## C2 (Complement C2) in Sus scrofa [A0A5G2QWF5]

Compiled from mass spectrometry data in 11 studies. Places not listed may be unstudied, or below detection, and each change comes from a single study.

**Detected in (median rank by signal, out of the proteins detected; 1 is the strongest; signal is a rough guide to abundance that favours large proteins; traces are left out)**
blood plasma	#83 of 1000 (1 study)
blood serum	#160 of 320 (1 study)
stomach pylorus	#820 of 3000 (1 study)
small intestine submucosa	#660 of 1300 (1 study)
breast	#1000 of 2200 (1 study)
artery	#1400 of 2100 (1 study)
ileum	#1800 of 3300 (1 study)
right atrium	#2200 of 5200 (1 study)
lung	#2400 of 6100 (1 study)
duodenum	#2200 of 3500 (1 study)
left atrium	#2800 of 5200 (1 study)
distal colon	#2200 of 3200 (1 study)
left ventricle	#2800 of 5000 (1 study)
right ventricle	#2900 of 5000 (1 study)
pituitary gland	#3700 of 6400 (1 study)

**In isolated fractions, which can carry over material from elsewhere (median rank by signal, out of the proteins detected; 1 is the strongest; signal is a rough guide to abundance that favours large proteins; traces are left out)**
blood plasma, depleted of abundant proteins	#120 of 1100 (1 study)
blood serum, depleted of abundant proteins	#100 of 390 (1 study)

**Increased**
longissimus dorsi muscle of large-body Lijiang pigs; 6 months vs 0 months old, large-body Lijiang pigs: quantified only in large 6 mo (n=3)
longissimus dorsi muscle of small-body Lijiang pigs; 6 months vs 0 months old, small-body Lijiang pigs: 3.7× (n=3)

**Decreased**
blood plasma of female Yorkshire pigs depleted of abundant proteins, 36 h into the experiment; abdominal sepsis with early APRV vs sham laparotomy: 2× (n=4)